Mouse cortex two hours after LPS injection versus undisturbed controls: anionic metabolites (negative mode)

Mice were injected intraperitoneally with 0.5 mg/kg lipopolysaccharide (LPS), a bacterial product that induces systemic inflammation and sickness sleep, and cortex was collected two hours later at six hours after lights on. Undisturbed mice killed at the same time served as controls. Organic acids, sugar phosphates and nucleotides were measured by HILIC mass spectrometry in negative ion mode.

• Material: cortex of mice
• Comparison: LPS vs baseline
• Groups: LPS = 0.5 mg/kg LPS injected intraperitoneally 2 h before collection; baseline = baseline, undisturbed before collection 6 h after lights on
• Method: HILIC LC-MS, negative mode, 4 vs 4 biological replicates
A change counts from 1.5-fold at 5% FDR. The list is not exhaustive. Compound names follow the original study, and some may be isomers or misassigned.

Of 62 compounds tested, none was higher and 1 lower in “LPS” than in “baseline”.

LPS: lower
• Pyruvic acid — 3.6x, 4/4 agree

Pyruvate, the end product of glycolysis, falls after LPS, in line with altered glucose metabolism during sickness.